## Mus musculus Zw10, Centromere/kinetochore protein zw10 homolog

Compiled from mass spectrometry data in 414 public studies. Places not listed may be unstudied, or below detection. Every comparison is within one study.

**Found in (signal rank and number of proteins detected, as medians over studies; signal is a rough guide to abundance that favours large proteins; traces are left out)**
MH22a cells | #750 of 6300 (1 study)
B16 cells | #710 of 5600 (1 study)
ML-1 cells | #840 of 7000 (1 study)
B16-F10 cells | #1000 of 7400 (1 study)
embryo head | #1000 of 7400 (1 study)
kidney glomerulus | #1200 of 8800 (1 study)
spermatocytes | #1100 of 7000 (1 study)
colon epithelium (Mus musculus with Citrobacter rodentium) | #1100 of 6300 (1 study)
round spermatids | #1100 of 6100 (2 studies)
MIN6 cells | #1100 of 5600 (2 studies)
Pfa1 embryonic fibroblasts | #640 of 1900 (1 study)
2-cell embryo | #660 of 1800 (2 studies, 510 to 810)
1-cell embryo | #690 of 2000 (2 studies, 520 to 850)
pancreas | #1300 of 7000 (3 studies, 630 to 2000)
late 2-cell embryo | #1200 of 5200 (2 studies, 1000 to 1300)
late 1-cell embryo | #1200 of 5200 (2 studies, 1000 to 1300)
MII oocytes | #1200 of 5200 (3 studies, 520 to 1200)
germinal vesicle oocytes | #1000 of 3800 (2 studies, 770 to 1300)
4-cell embryo | #780 of 2000 (3 studies, 520 to 1300)
oocytes | #920 of 2800 (6 studies, 510 to 1500)
oocytes and preimplantation embryos | #900 of 2600 (1 study)
8-cell embryo | #860 of 2400 (3 studies, 800 to 1500)
lacrimal gland | #690 of 1500 (1 study)
full-grown oocytes | #1100 of 3200 (2 studies, 640 to 1500)
gastruloids | #1400 of 5000 (1 study)
anterior presomitic mesoderm | #1700 of 7500 (1 study)
colon epithelial cells | #1500 of 5800 (4 studies, 1100 to 2700)
somites | #1700 of 7500 (1 study)
blood progenitor cells | #1800 of 8300 (1 study)
head | #1500 of 5800 (1 study)
lung adenocarcinoma cells | #1500 of 5500 (1 study)
metaphase II oocytes | #840 of 1600 (1 study)
pancreatic islets | #1700 of 7200 (4 studies, 840 to 2300)
AML cells | #1600 of 5600 (1 study)
spermatogonia | #1600 of 5900 (2 studies, 1400 to 1900)
Hoxb8-derived macrophages | #1600 of 5100 (2 studies, 310 to 2800)
fibroblasts | #1700 of 6400 (2 studies, 1500 to 2000)
posterior presomitic mesoderm | #1900 of 7400 (1 study)
embryo | #1600 of 5400 (2 studies, 1500 to 1800)
cytotoxic T cells | #1800 of 6600 (5 studies, 1700 to 2000)
LLC cells | #1600 of 5500 (1 study)
gonadal white adipocytes | #2000 of 7600 (1 study)
reticulocytes | #1100 of 2500 (1 study)
mini-oocytes | #1800 of 6000 (1 study)
N9 microglia | #1800 of 6300 (1 study)
retinal progenitor cells | #1600 of 4700 (1 study)
pancreatic epithelial cells | #1700 of 5400 (1 study)
cortical thymic epithelial cells | #1300 of 2900 (1 study)
Ba/F3 cells | #1600 of 4900 (3 studies, 1300 to 2200)
MutuDC cells | #1900 of 6400 (1 study)
colon (Mus musculus with Citrobacter rodentium) | #1600 of 4700 (1 study)
calvarial osteoblasts | #1700 of 4800 (1 study)
CLU177 cells | #1500 of 4100 (1 study)
bone marrow inflammatory monocytes | #2000 of 6700 (1 study)
Th2 cells | #2100 of 7200 (2 studies, 2000 to 2200)
immortalized macrophages | #1700 of 4900 (1 study)
RAW264.7 cells | #1800 of 5300 (3 studies, 1200 to 3200)
neocortex | #1800 of 5100 (1 study)
NSC-34 cells | #2000 of 6300 (1 study)
Paneth cells (Mus musculus with Salmonella enterica) | #1700 of 4600 (1 study)
pericytes | #1800 of 5000 (1 study)
muscle satellite cells | #1400 of 2700 (1 study)
cortical astrocytes | #2100 of 6500 (1 study)
embryonic fibroblasts | #2100 of 6400 (23 studies, middle half 1600 to 2500)
Pfa1 cells | #1700 of 4100 (1 study)
pre-B cells | #1500 of 3100 (1 study)
KPK cells | #1600 of 3700 (1 study)
lymph node T cells | #2200 of 7000 (1 study)
CD8+ T cells | #2200 of 6600 (13 studies, middle half 1800 to 2400)
testis | #2000 of 5500 (8 studies, middle half 1500 to 2400)
KP-1 cells | #1600 of 3600 (1 study)
mIMCD-3 cells | #1900 of 5100 (2 studies, 1100 to 2700)
embryonic stem cells | #1900 of 4900 (26 studies, middle half 1400 to 2600)
activated splenocytes | #1900 of 5000 (1 study)
fetal liver HSPCs | #1700 of 3800 (1 study)
IMG microglial cells | #2400 of 7700 (2 studies, 1700 to 3100)
CT26 cells | #1300 of 2100 (1 study)
Hoxb8 progenitor cells | #1900 of 4800 (1 study)
kidney medullary cells | #1800 of 4200 (1 study)
B cells | #2300 of 6800 (2 studies, 1000 to 3700)
bEnd.3 cells | #2100 of 5300 (2 studies, 1800 to 2300)
NIH-3T3 cells | #2000 of 4900 (7 studies, 1600 to 3700)
Paneth cells | #1900 of 4600 (1 study)
femur | #2300 of 6200 (1 study)
Hoxb8-derived neutrophils | #1800 of 3900 (1 study)
bone marrow pro/pre-B cells | #1900 of 4200 (1 study)
immortalized bone marrow-derived macrophages | #2100 of 5100 (3 studies, 1600 to 3800)
LM3 cells | #2200 of 5800 (1 study)
blastocyst | #2100 of 5100 (2 studies, 1300 to 2800)
activated B cells | #2600 of 7800 (2 studies)
iKras PDAC cells | #2100 of 5100 (1 study)
bone marrow-derived macrophages | #2400 of 6200 (7 studies, 1900 to 4300)
paw skin | #2500 of 6900 (2 studies, 1600 to 3500)
MPC3 cells | #1500 of 2500 (1 study)
bone marrow neutrophils | #2000 of 4200 (1 study)
C2C12 cells | #2400 of 6100 (2 studies, 2100 to 2600)
cortical neurons (Mus musculus with West Nile virus) | #2100 of 4800 (1 study)
pelvis | #2400 of 6100 (1 study)
soleus muscle | #1900 of 3900 (2 studies, 1100 to 2700)
forearm bone | #2500 of 6400 (1 study)
morula | #1800 of 3300 (3 studies, 1100 to 2000)
prostate | #1700 of 3100 (2 studies, 1600 to 1800)
colon | #2900 of 8800 (3 studies, 2300 to 3800)
skin fibroblasts | #2300 of 5400 (1 study)
cancer-associated fibroblasts | #2300 of 5500 (1 study)
lung fibroblasts | #2700 of 7100 (1 study)
primary myoblasts | #2300 of 5000 (2 studies)
small intestine | #2600 of 6900 (1 study)
diaphragm | #2500 of 6100 (1 study)
heart | #2100 of 4300 (8 studies, middle half 860 to 2900)
Neuro-2a cells | #2800 of 7200 (2 studies, 2600 to 2900)
Hepa 1-6 cells | #2600 of 6100 (2 studies, 2000 to 3100)
GT1-7 cells | #2000 of 3700 (1 study)
preCFU-E bone marrow progenitors | #2200 of 4400 (1 study)
epididymal white adipose tissue | #2800 of 6700 (2 studies, 2000 to 3500)
T cells | #2800 of 6800 (2 studies, 2500 to 3000)
liver endothelial cells | #2200 of 4100 (1 study)
thymus | #3000 of 7800 (3 studies, 2400 to 3100)
lymph node fibroblastic reticular cells | #1800 of 2800 (1 study)
3T3-L1 adipocytes | #1900 of 3000 (1 study)
T-cell blasts | #2300 of 4100 (1 study)
heart left ventricle | #2500 of 5100 (1 study)
calvaria | #2400 of 4600 (1 study)
lung tumor | #2500 of 5000 (2 studies)
sperm | #2400 of 4600 (2 studies, 1600 to 3200)
preMegE bone marrow progenitors | #2300 of 4200 (1 study)
ileum | #2800 of 6100 (1 study)
spinal cord stem cell cultures | #3200 of 7700 (1 study)
activated CD4+ T cells | #2500 of 4600 (2 studies, 2400 to 2500)
bone marrow monocytes | #2300 of 4100 (1 study)
CD4+ T cells | #3000 of 7100 (7 studies, 1700 to 4800)
liver sinusoidal endothelial cells | #2900 of 6500 (1 study)
γδT17 cells | #2900 of 6100 (1 study)
pluripotent stem cells | #3100 of 7000 (1 study)
spleen T cells | #2100 of 3300 (1 study)
liver-recruited macrophages | #2500 of 4600 (1 study)
brain endothelial cells | #2800 of 5500 (3 studies, 2600 to 4100)
lung | #3100 of 6800 (10 studies, middle half 2500 to 4300)
cortical neurons | #3000 of 6500 (4 studies, 2200 to 3900)
spinal cord neural stem cells | #2800 of 5400 (1 study)
podocytes | #3300 of 7400 (1 study)
hematopoietic progenitor cells | #3100 of 6600 (1 study)
tenocytes | #3000 of 6200 (1 study)
E0771 cells | #3000 of 6000 (1 study)
spinal cord macrophages | #3500 of 8400 (1 study)
MEF cells | #2700 of 5100 (1 study)
NCU10K cells | #2300 of 3600 (1 study)
BV-2 cells | #3000 of 6200 (3 studies, 2200 to 3200)
bone marrow-derived dendritic cells | #2200 of 3200 (1 study)
small intestine epithelium | #2700 of 4900 (1 study)
hepatoma cells | #3600 of 8600 (1 study)
hepatocytes | #3300 of 7100 (2 studies, 3100 to 3400)
Y1 cells | #2300 of 3400 (1 study)
cerebral cortex | #2700 of 5000 (5 studies, 1300 to 4700)
cortex | #3200 of 6700 (1 study)
alveolar type 2 cells | #2400 of 3700 (1 study)
embryonic cerebral cortex | #3100 of 6200 (2 studies, 2100 to 4000)
intestinal epithelial cells | #3300 of 7300 (1 study)
proximal colon | #3000 of 5900 (1 study)
lung neutrophils | #2500 of 4200 (1 study)
neural stem cells | #2500 of 4000 (3 studies, 2000 to 2700)
CGR8 cells | #3100 of 6000 (1 study)
liver | #3200 of 6200 (35 studies, middle half 2600 to 3900)
macrophages | #3000 of 5500 (2 studies, 2300 to 3700)
striatum | #3600 of 7800 (3 studies, 2700 to 4000)
alveolar macrophages | #2600 of 4000 (1 study)
distal colon | #3200 of 6000 (1 study)
spleen B cells | #3200 of 5900 (2 studies, 3100 to 3200)
mast cells | #3400 of 6600 (1 study)
hippocampus | #3300 of 6300 (14 studies, middle half 3000 to 3500)
intestinal organoids | #3000 of 5300 (2 studies, 2800 to 3300)
preosteoclasts | #3100 of 5600 (1 study)
pancreatic cancer cells | #3500 of 7100 (1 study)
spleen | #3600 of 7500 (9 studies, middle half 2800 to 4200)
glomerulus | #3600 of 7400 (2 studies, 2900 to 4300)
submandibular gland | #2600 of 3900 (1 study)
C2C12 myotubes | #3100 of 5400 (2 studies, 2400 to 3800)
dorsal root ganglion | #3800 of 7900 (3 studies, 2100 to 3900)
sublingual gland | #2700 of 3900 (1 study)
primary hepatocytes | #3000 of 4900 (2 studies, 2900 to 3100)
right atrium | #3200 of 5500 (2 studies, 3100 to 3300)
hypothalamus | #3500 of 6300 (5 studies, 1100 to 4000)
bone marrow | #3800 of 7600 (2 studies, 3300 to 4300)
gastric epithelial cells | #2900 of 4400 (1 study)
subcutaneous adipose tissue | #4100 of 8700 (1 study)
forebrain | #3800 of 7600 (1 study)
lineage-negative bone marrow cells | #2800 of 4000 (1 study)
visceral adipose tissue | #4100 of 8700 (1 study)
left atrium | #3200 of 5300 (2 studies, 3200 to 3300)
pancreatic cancer organoids | #3200 of 5100 (1 study)
muscle stem cells | #3700 of 6900 (1 study)
glomeruli | #4500 of 9700 (1 study)
sciatic nerve | #3800 of 7000 (3 studies, 2300 to 4200)
blood myeloid cells | #3500 of 6000 (1 study)
retina | #3900 of 7300 (3 studies, 3400 to 5100)
kidney tubules | #3400 of 5600 (1 study)
microglia | #3900 of 7400 (3 studies, 1400 to 6000)
cerebellum | #3800 of 6900 (3 studies, 2100 to 4700)
thalamus | #4300 of 8800 (1 study)
hippocampal neurons | #4000 of 7300 (2 studies, 3800 to 4100)
subcutaneous white adipose tissue | #3800 of 6900 (2 studies, 3500 to 4200)
brain | #3900 of 6900 (13 studies, middle half 3600 to 4300)
BMA3.1A7 cells | #3500 of 5500 (1 study)
stomach | #4100 of 7700 (3 studies, 3800 to 4400)
ovary | #4000 of 6900 (2 studies, 3800 to 4200)
intestine | #4200 of 7600 (3 studies, 2800 to 4300)
marginal zone B cells | #3400 of 4900 (1 study)
Th17 cells | #3800 of 6000 (1 study)
splenic marginal zone B cells | #3400 of 4900 (1 study)
left ventricle | #3400 of 4900 (1 study)
brown adipose tissue | #3800 of 6000 (4 studies, 1800 to 4100)
primary neurons | #4700 of 9200 (1 study)
small cell lung cancer cells | #3800 of 5700 (1 study)
thoracic aorta | #4400 of 7900 (1 study)
right ventricle | #3600 of 5100 (1 study)
J774A.1 cells | #3800 of 5900 (1 study)
nucleus accumbens | #3700 of 5400 (1 study)
cardiac outflow tract | #4000 of 6200 (1 study)
kidney | #4800 of 7900 (5 studies, 3200 to 5100)
splenic red pulp macrophages | #4300 of 6400 (1 study)
cultured microglia | #4500 of 7000 (1 study)
adipose tissue | #4600 of 6500 (1 study)
large intestine | #5000 of 7300 (1 study)

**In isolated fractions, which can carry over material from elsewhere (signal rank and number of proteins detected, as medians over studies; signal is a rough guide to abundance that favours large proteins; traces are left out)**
MH-S cells, extracellular vesicles | #790 of 4300 (1 study)
GT1-7 cells, mitochondria | #800 of 3400 (1 study)
embryonic stem cells, mitotic chromosomes | #870 of 3100 (1 study)
C2C12 cells, cytoplasm | #1800 of 6900 (1 study)
bone marrow, cytoplasm | #2200 of 8000 (1 study)
bone marrow, membranes | #2500 of 8900 (1 study)

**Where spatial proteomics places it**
endoplasmic reticulum | cortical neurons, primary neurons
endoplasmic reticulum and golgi apparatus | E14TG2a cells

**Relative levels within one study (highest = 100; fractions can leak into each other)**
germinal vesicle oocytes 100, 4-cell embryo 82, metaphase II oocytes 78, 2-cell embryo 75, down to blastocyst 22
MII oocytes 100, 4-cell embryo 96, late 2-cell embryo 94, late 1-cell embryo 90, down to blastocyst 36
BV-2 cells 100, cultured microglia 28, microglia 18
paw skin 100, dorsal root ganglion 27, dorsal spinal cord 27, sciatic nerve 14
fractions of neural stem cells: cytosol 100, whole 77, nucleus 28

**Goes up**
LPS + IL-4 stimulation vs naive, in primary B cells from mouse lymph nodes, activated in culture: 2.8x (n=3)
activated vs naive, in primary B cells from mouse lymph nodes: 1.9x (n=3)
LPS and IL-4 (24 h) vs naive, in CD19+ B cells sorted from lymph nodes of adult C57BL/6 mice: 1.7x (n=3)
anti-CD40 + IL-4 (40 h) vs naive, in B cells purified from lymph nodes of adult C57BL/6 mice: 2.5x (n=3)
anti-IgM (40 h) vs naive, in B cells purified from lymph nodes of adult C57BL/6 mice: 2.8x (n=3)
anti-IgM + anti-CD40 (40 h) vs naive, in B cells purified from lymph nodes of adult C57BL/6 mice: 2.8x (n=3)
anti-IgM + anti-CD40 + IL-4 (40 h) vs naive, in B cells purified from lymph nodes of adult C57BL/6 mice: 3.1x (n=3)
anti-IgM + IL-4 (40 h) vs naive, in B cells purified from lymph nodes of adult C57BL/6 mice: 3.1x (n=3)
Ant2 knockout vs wild type, in CD8 T cells from spleen of mice: quantified only in Ant2 knockout (n=5)
CD3/CD28 stimulation for 48 h vs not stimulated, Foxk1 knockout, in CD8+ T cells from wild-type mice: 3.1x (n=4)
wild-type C. rodentium-attached cells (6 dpi) vs uninfected, in EpCAM+ colonic epithelial cells sorted from distal colon of C57BL/6 mice: 1.3x (n=3)
CRM12 C. rodentium-attached cells (6 dpi) vs uninfected, in EpCAM+ colonic epithelial cells sorted from distal colon of C57BL/6 mice: 1.3x (n=3)
8 weeks high-fat diet vs 8 weeks regular chow, in epididymal visceral white adipose tissue of mice: 3.7x (n=5)
Rbm20-R636Q homozygous (DCM) vs wild type, both given PBS, in hearts of mice: 1.4x (n=4)
Rbm20 R636Q knock-in vs wild type, in NP-40 soluble fraction of left ventricles of 14-17 week old mice: 1.6x (n=6)
postnatal day 30 vs postnatal day 1, wild type, in whole lenses of postnatal day 30 C57BL/6J mice vs whole lenses of postnatal day 1 C57BL/6J mice: 1.7x (n=3)
high-fat diet vs normal chow diet, in liver of adult male C57BL/6J mice: 1.7x (n=2)
hepatocyte-specific Atg7 knockout vs control, in cytoplasmic fraction of livers from 3-month-old C57BL/6 mice: 1.9x
hepatocyte Atg7 knockout with p62 S351A vs control, in cytoplasmic fraction of livers from 3-month-old C57BL/6 mice: 1.8x
hepatocyte Atg7 knockout with p62 T352A vs control, in cytoplasmic fraction of livers from 3-month-old C57BL/6 mice: 1.7x
partial hepatectomy vs control, in liver of mice: 1.5x (n=7)
24 h activation with anti-CD3/CD28 vs resting, young mice, in naive CD4+ T cells purified from spleens of mice: 8.3x (n=3)
24 h 2D culture of primary hepatocytes vs whole liver, in primary hepatocytes isolated from liver of adult male C57BL/6NTac mice and 2D-cultured vs liver of adult male C57BL/6NTac mice: 2.2x (n=8)
high-fat diet in low responders vs control diet, in subcutaneous white adipose tissue of adult male C57BL/6 mice: 1.6x (n=5)

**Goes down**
trametinib plus nintedanib (3 days) vs untreated, in secreted proteins in concentrated culture supernatant of mouse 9091 pancreatic cancer cells: 1.6x (n=3)
trametinib plus nintedanib (7 days) vs untreated, in secreted proteins in concentrated culture supernatant of mouse 9091 pancreatic cancer cells: 1.8x (n=3)
rapamycin vs no rapamycin, both with anti-IgM + anti-CD40 + IL-4, in primary B cells from mouse lymph nodes, activated in culture: 1.5x (n=3)
blastocyst vs full-grown oocyte, in blastocysts from C57BL/6J female x PWK/PhJ male mice, cultured in vitro from 8-cell embryos vs full-grown oocytes of C57BL/6J female mice: 2.9x (n=2)
Citrobacter rodentium infection (14 days) vs uninfected, in epithelial Dhps-deleted mice, in isolated colonic epithelial cells of mice: 5.1x (n=3)
epithelial Dhps deletion vs floxed control, both infected with Citrobacter rodentium, in isolated colonic epithelial cells of mice: 3.9x (n=3)
hypoxia (10% O2) 48 h vs normoxia, in mouse HL-1 cardiomyocyte cells: 4.8x (n=3)
Pam3CSK4 (100 ng/mL, 6 h) vs untreated, in immortalized bone-marrow-derived macrophages from mice: 2.4x (n=3)
extracellular Kdo2-lipid A (1 ng/mL, 24 h) vs untreated, in immortalized bone-marrow-derived macrophages from mice: 1.5x (n=3)
Pam3CSK4 priming then transfected Kdo2-lipid A vs untreated, in immortalized bone-marrow-derived macrophages from mice: 1.6x (n=3)
Pam3CSK4 priming then transfected lipid IVa vs untreated, in immortalized bone-marrow-derived macrophages from mice: 1.6x (n=3)
30% caloric restriction vs ad libitum feeding, both with vehicle, in kidney of adult male C57Bl6 mice: quantified only in ad libitum (n=5)
IgE and IL-4 vs untreated, in cultured primary mouse mast cells: 1.7x (n=4)
IgE, IL-4 and IL-33 vs untreated, in cultured primary mouse mast cells: 1.7x (n=4)
osmotic stress (sucrose 450 mosm/L, 24 h) vs control medium, both Bpgm knockdown, in mouse embryonic fibroblast (MEF) cells: 1.6x (n=5)
E15.5 vs E14, in neocortex lysate of CD-1 mice: 1.7x (n=3)
P0 vs E17, in neocortex lysate of CD-1 mice: 1.9x (n=3)
valinomycin vs vehicle, in mouse NIH-3T3 fibroblasts: quantified only in DMSO control (n=3)
4 weeks vs 1 week of age, in spleen of C57BL/6J mice: 1.7x (n=10)

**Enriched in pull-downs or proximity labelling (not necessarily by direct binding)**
BirA*-palladin proximity labelling vs BirA* control, in streptavidin pull-downs of biotinylated proteins from mouse im-PSC-C2 pancreatic fibroblasts: quantified only in Palladin bait (n=3)
Anxa1-Cre APEX2 pull-down vs Cre-negative control, Lrrk2 G2019S vehicle, in streptavidin pull-downs of APEX2-biotinylated proteins from the striatum of adult mice with Anxa1-Cre-targeted dopamine axons: quantified only in G2019S vehicle (n=3)

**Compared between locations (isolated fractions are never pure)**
isolated brain endothelial cells vs full brain tissue, in Mus musculus: 2x higher (n=4)
kidney vs liver, ZT4, in Mus musculus nuclear extract: 2x lower (n=3)
kidney vs liver, ZT7, in Mus musculus nuclear extract: 1.6x lower (n=3)
liver vs brain, in Mus musculus: 1.3x higher (n=2)
nucleus vs whole cell input, in mouse neural stem cells: 2.6x lower (n=4)
nucleus vs cytosol, in mouse neural stem cells: 3.5x lower (n=4)
exosomes vs parental cell lysate, in Mus musculus T-cell blasts: 1.8x lower (n=3)

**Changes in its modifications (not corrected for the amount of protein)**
S12 phosphorylation (O54692): HBSS starvation (1 h) vs fed DMEM, in ULK1-re-expressing cells, in ULK1/ULK2 double knockout mouse embryonic fibroblasts: 1.7x higher (n=5)
S12 phosphorylation (O54692): human ULK1 re-expression vs vector control, both starved in HBSS, in ULK1/ULK2 double knockout mouse embryonic fibroblasts: 10x higher (n=5)
S14 phosphorylation (O54692): HBSS starvation (1 h) vs fed DMEM, in ULK1-re-expressing cells, in ULK1/ULK2 double knockout mouse embryonic fibroblasts: 1.7x higher (n=5)
S14 phosphorylation (O54692): human ULK1 re-expression vs vector control, both starved in HBSS, in ULK1/ULK2 double knockout mouse embryonic fibroblasts: 3.2x higher (n=5)
S438 phosphorylation (O54692): 450 mOsm/l medium vs 350 mOsm/l control, both at 37 °C, in quiescent primary lung fibroblasts from mice, grown to confluence in culture: 1.7x lower (n=2)